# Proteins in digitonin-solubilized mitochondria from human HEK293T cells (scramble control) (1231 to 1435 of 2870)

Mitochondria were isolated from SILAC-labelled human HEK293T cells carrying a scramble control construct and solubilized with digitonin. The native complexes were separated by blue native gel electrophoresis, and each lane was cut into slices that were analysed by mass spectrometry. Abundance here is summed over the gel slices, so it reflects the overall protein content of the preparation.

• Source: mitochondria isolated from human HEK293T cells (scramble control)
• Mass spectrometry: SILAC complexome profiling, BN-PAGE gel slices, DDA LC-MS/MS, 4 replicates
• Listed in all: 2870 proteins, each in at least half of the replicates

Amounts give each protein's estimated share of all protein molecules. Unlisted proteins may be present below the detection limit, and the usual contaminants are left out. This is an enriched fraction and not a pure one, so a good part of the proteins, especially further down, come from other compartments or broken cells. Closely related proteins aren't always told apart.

rank,symbol,amount (ppm),detected in,annotated in
1231,LYPLA1,57,4/4,
1232,PEX3,57,4/4,peroxisome
1233,ILVBL,57,4/4,endoplasmic reticulum
1234,TRMU,57,4/4,mitochondrion
1235,REXO2,57,4/4,
1236,ERG28,57,4/4,endoplasmic reticulum
1237,ACSF3,57,4/4,mitochondrion
1238,ILF3,57,4/4,nucleus and nucleolus
1239,GFER,57,4/4,mitochondrion and cytoplasm
1240,CEPT1,57,4/4,endoplasmic reticulum and nucleus
1241,PSEN1,56,4/4,endoplasmic reticulum and Golgi
1242,MARS1,56,4/4,cytoplasm and cytosol
1243,IQGAP1,56,4/4,cell membrane and nucleus
1244,SLC33A1,56,4/4,endoplasmic reticulum
1245,KHDRBS1,56,4/4,nucleus and cytoplasm
1246,ALG8,56,4/4,endoplasmic reticulum
1247,RUVBL1,56,4/4,nucleus and nucleoplasm
1248,ESYT2,56,4/4,
1249,SLC25A33,56,4/4,mitochondrion
1250,GNA13,55,4/4,cell membrane and melanosome
1251,TMEM230,55,4/4,
1252,PGD,55,4/4,cytoplasm
1253,SIRT3,55,4/4,mitochondrion
1254,ACTR1A,55,4/4,
1255,H1-4,55,4/4,nucleus and chromosome
1256,STX7,55,4/4,early endosome membrane
1257,ACAD11,55,4/4,peroxisome and mitochondrion
1258,TMX4,55,4/4,nucleus and endoplasmic reticulum
1259,PSMA5,55,4/4,cytoplasm and nucleus
1260,EPRS1,54,4/4,cytoplasm and cytosol
1261,CERS1,54,4/4,endoplasmic reticulum
1262,SLC1A3,54,4/4,cell membrane
1263,PSMA6,54,4/4,
1264,ATP6V1H,54,4/4,cytoplasmic vesicle and clathrin-coated vesicle membrane
1265,DENND2A,54,4/4,
1266,DDX28,54,4/4,nucleus and mitochondrion
1267,TMLHE,54,4/4,mitochondrion
1268,CHCHD6,54,4/4,
1269,GABARAPL2,54,4/4,cytoplasmic vesicle and autophagosome
1270,ASAH1,54,4/4,
1271,RAB31,54,4/4,Golgi and early endosome
1272,MARS2,54,4/4,mitochondrion
1273,NSUN2,54,4/4,nucleus and nucleolus
1274,RAB4A,53,4/4,membrane and cytoplasm
1275,RPL22L1,53,4/4,
1276,GLOD4,53,4/4,mitochondrion
1277,SLC19A1,53,4/4,cell membrane and apical cell membrane
1278,PET117,53,4/4,mitochondrion
1279,THEM6,53,4/4,secreted
1280,LNPK,52,4/4,endoplasmic reticulum
1281,ACOT8,52,4/4,peroxisome
1282,RBMX,52,4/4,
1283,SRSF5,52,4/4,nucleus
1284,SYNGR2,52,4/4,cytoplasmic vesicle membrane and cytoplasmic vesicle
1285,COA5,52,4/4,
1286,NUDT5,52,4/4,
1287,LRRC57,52,4/4,
1288,GLB1,52,4/4,lysosome and cytoplasm
1289,MTERF3,52,4/4,mitochondrion
1290,ETHE1,51,4/4,
1291,ALYREF,51,4/4,nucleus and cytoplasm
1292,TMX3,51,4/4,endoplasmic reticulum
1293,PIN4,51,4/4,nucleus and nucleolus
1294,ISCU,51,4/4,
1295,MMP24OS,51,4/4,
1296,PTGFRN,51,4/4,endoplasmic reticulum and Golgi
1297,FUS,51,4/4,
1298,WARS2,51,4/4,mitochondrion
1299,HK2,50,4/4,mitochondrion and cytoplasm
1300,ATP2B4,50,4/4,cell membrane and cell projection
1301,GOLGA7,50,4/4,
1302,U2AF1L4,50,4/4,
1303,ATP6V1F,50,4/4,cytoplasmic vesicle and secretory vesicle
1304,MYADM,50,4/4,membrane
1305,FKBP9,50,4/4,endoplasmic reticulum
1306,HSPA4,50,4/4,cytoplasm
1307,ACOX3,50,4/4,peroxisome
1308,SARS1,50,4/4,
1309,SLC7A6,50,4/4,cell membrane
1310,HAGH,49,4/4,
1311,DDX17,49,4/4,
1312,UFSP2,49,4/4,endoplasmic reticulum and cytoplasm
1313,ATP6V1C1,49,4/4,cytoplasmic vesicle and secretory vesicle
1314,YWHAG,49,4/4,cytoplasm and cytosol
1315,EXOG,49,4/4,mitochondrion
1316,GNAI1,49,4/4,nucleus and cytoplasm
1317,SLC4A2,49,4/4,apical cell membrane and basolateral cell membrane
1318,UQCC4,49,4/4,mitochondrion
1319,DDX1,48,4/4,
1320,RBBP4,48,4/4,nucleus and chromosome
1321,TXN,48,4/4,nucleus and cytoplasm
1322,DNLZ,48,4/4,mitochondrion
1323,MYH9,48,4/4,
1324,LETMD1,48,4/4,
1325,CDH2,48,4/4,
1326,F5H5P2,48,4/4,
1327,TIMM21,48,4/4,mitochondrion
1328,C6orf120,47,4/4,secreted
1329,CDKN2A,47,4/4,
1330,ASPH,47,4/4,endoplasmic reticulum and sarcoplasmic reticulum membrane
1331,PDP1,47,4/4,mitochondrion
1332,ICMT,47,4/4,endoplasmic reticulum
1333,GTPBP8,47,4/4,
1334,PSAT1,47,4/4,
1335,FXYD6,47,4/4,cell membrane
1336,LYRM4,46,4/4,mitochondrion and nucleus
1337,UTRN,46,4/4,postsynaptic cell membrane and cytoplasm
1338,RPS21,46,4/4,
1339,SLC25A26,46,4/4,
1340,GSTZ1,46,4/4,
1341,PSENEN,46,4/4,endoplasmic reticulum and Golgi
1342,ISCA1,46,4/4,mitochondrion
1343,EEF1E1,46,4/4,cytoplasm and cytosol
1344,NCEH1,46,4/4,
1345,FKBP1A,46,3/4,cytoplasm and cytosol
1346,SFPQ,46,4/4,
1347,TMPO,46,4/4,nucleus and cytoplasm
1348,RFT1,46,4/4,
1349,GALNT2,46,4/4,Golgi and secreted
1350,EDF1,46,4/4,cytoplasm and nucleus
1351,ATP6V0A2,45,4/4,cell membrane and endosome membrane
1352,FAM8A1,45,4/4,membrane
1353,SAR1B,45,4/4,
1354,MTARC2,45,4/4,mitochondrion and peroxisome
1355,ATIC,45,4/4,cytoplasm and cytosol
1356,FAM3C,45,4/4,secreted and cytoplasmic vesicle
1357,RABL3,45,4/4,
1358,PIN1,45,4/4,
1359,LGALS3,45,4/4,cytoplasm and nucleus
1360,PDCD5,45,4/4,
1361,DSG2,45,4/4,cell membrane and cell junction
1362,ATP6V0D2,44,4/4,
1363,PRPF19,44,4/4,nucleus and nucleoplasm
1364,POMGNT2,44,4/4,endoplasmic reticulum
1365,PDIA5,44,4/4,endoplasmic reticulum
1366,ELAVL1,44,4/4,cytoplasm and nucleus
1367,LAMTOR2,44,4/4,late endosome membrane and lysosome
1368,TRMT112,44,4/4,nucleus and nucleoplasm
1369,SNTB2,44,4/4,membrane and cytoplasmic vesicle
1370,FDPS,44,4/4,cytoplasm
1371,SLC6A8,43,4/4,cell membrane and apical cell membrane
1372,EEF1G,43,4/4,
1373,FKBP4,43,4/4,cytoplasm and cytosol
1374,C8orf82,43,4/4,
1375,IRS4,43,4/4,
1376,ACP1,43,4/4,cytoplasm
1377,AUP1,43,4/4,endoplasmic reticulum and lipid droplet
1378,PON2,42,4/4,
1379,DYNC1I2,42,4/4,cytoplasm and cytoskeleton
1380,MICU1,42,4/4,mitochondrion
1381,TSN,42,4/4,cytoplasm and nucleus
1382,RBM3,42,4/4,nucleus and cytoplasm
1383,ALDH1L1,42,4/4,cytoplasm and cytosol
1384,YBX3,42,4/4,cytoplasm and nucleus
1385,WLS,42,4/4,
1386,NDUFAB1,42,4/4,mitochondrion
1387,TBCA,42,4/4,
1388,ATP11C,42,4/4,
1389,MARCKS,42,4/4,cell membrane and cytoplasm
1390,STIM1,42,4/4,
1391,MICU2,42,4/4,mitochondrion
1392,PTPMT1,42,4/4,mitochondrion
1393,ACP6,42,4/4,mitochondrion
1394,RHOT1,42,4/4,mitochondrion
1395,OSBP,41,4/4,cytoplasm and cytosol
1396,TPD52L2,41,4/4,
1397,U2AF2,41,4/4,nucleus
1398,HEXA,41,4/4,lysosome
1399,CYBC1,41,4/4,
1400,PITPNB,41,4/4,Golgi and endoplasmic reticulum
1401,REEP6,41,4/4,endoplasmic reticulum and cytoplasmic vesicle
1402,LUC7L2,41,4/4,
1403,BCKDK,40,4/4,mitochondrion
1404,GDI2,40,4/4,cytoplasm and membrane
1405,STRAP,40,4/4,cytoplasm and nucleus
1406,PA2G4,40,4/4,cytoplasm and nucleus
1407,HINT3,40,4/4,cytoplasm and nucleus
1408,SEPTIN2,40,4/4,cytoplasm and cytoskeleton
1409,ARL1,40,4/4,Golgi and membrane
1410,CA2,40,4/4,cytoplasm and cell membrane
1411,ST20-MTHFS,40,4/4,
1412,UBE2G2,40,4/4,endoplasmic reticulum and lipid droplet
1413,PRORP,40,4/4,mitochondrion
1414,A0A7I2V2H3,40,4/4,
1415,DCAKD,39,4/4,
1416,SEC62,39,4/4,
1417,RUVBL2,39,4/4,nucleus and nucleoplasm
1418,SBDS,39,4/4,cytoplasm and nucleus
1419,DYNC1LI1,39,4/4,cytoplasm and chromosome
1420,ATP2B3,39,4/4,cell membrane and presynaptic cell membrane
1421,YWHAH,39,4/4,
1422,TIMM8A,39,4/4,mitochondrion
1423,CDK5RAP1,39,4/4,mitochondrion
1424,TMEM223,39,4/4,mitochondrion
1425,AAAS,39,4/4,nucleus and nuclear pore complex
1426,FADS2,39,4/4,endoplasmic reticulum
1427,TMUB2,39,4/4,membrane
1428,PCDHA4,39,4/4,
1429,MALSU1,39,4/4,mitochondrion
1430,TEX264,38,4/4,endoplasmic reticulum and cytoplasmic vesicle
1431,LAMTOR5,38,4/4,
1432,LIPA,38,4/4,
1433,TMPPE,38,4/4,membrane
1434,TMT1A,38,4/4,
1435,TMEM259,38,4/4,